== Adenylate kinase 2, mitochondrial (AK2) in Oryctolagus cuniculus ==

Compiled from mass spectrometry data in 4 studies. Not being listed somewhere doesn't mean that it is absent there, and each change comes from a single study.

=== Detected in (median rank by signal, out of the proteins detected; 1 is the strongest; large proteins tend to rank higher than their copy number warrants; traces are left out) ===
• heart left ventricle  #290 of 4300 (1 study)
• liver  #140 of 800 (3 studies, 140 to 540)
• liver (Oryctolagus cuniculus with Rabbit haemorrhagic disease virus)  #620 of 1200 (1 study)